Title: Usp48, Ubiquitin carboxyl-terminal hydrolase 48 in Rattus norvegicus

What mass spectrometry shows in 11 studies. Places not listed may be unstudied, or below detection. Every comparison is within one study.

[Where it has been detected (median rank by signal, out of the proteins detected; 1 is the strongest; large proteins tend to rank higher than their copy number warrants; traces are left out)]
• left ventricle: #790 of 5400 (1 study)
• right ventricle: #670 of 3200 (2 studies, 260 to 1100)
• cardiac fibroblasts: #900 of 2800 (1 study)
• heart primordium: #1600 of 7200 (1 study)
• thymus: #1200 of 3800 (1 study)
• right atrium: #1800 of 5700 (1 study)
• primitive heart tube: #2200 of 7100 (1 study)
• left atrium: #2200 of 5600 (1 study)
• neurointermediate lobe of pituitary: #3300 of 7400 (2 studies)
• bone marrow mesenchymal stromal cells: #4200 of 7300 (1 study)
• cultured neuronal cells: #4200 of 6300 (1 study)
• INS-1E cells: #5700 of 10000 (1 study)

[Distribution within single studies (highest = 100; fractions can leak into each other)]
• fractions of INS-1E cells: membranes 100, nucleus 46, whole 41, cytoplasm 10

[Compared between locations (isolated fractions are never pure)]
• cardiac fibroblasts vs cardiomyocytes [Rattus norvegicus]: 2.1-fold lower (n=3)
• cytoplasm vs total lysate [Rattus norvegicus INS-1E cells]: 5.2-fold lower (n=3)
• membrane fraction vs total lysate [Rattus norvegicus INS-1E cells]: 2-fold higher (n=3)
• left atrium vs left ventricle [heart tissue of rats]: 4-fold lower (n=3)

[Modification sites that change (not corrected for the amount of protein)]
• S888 and/or S889 phosphorylation (Q76LT8): aripiprazole vs untreated [differentiated rat L6 myotubes]: 2.2-fold lower (n=4)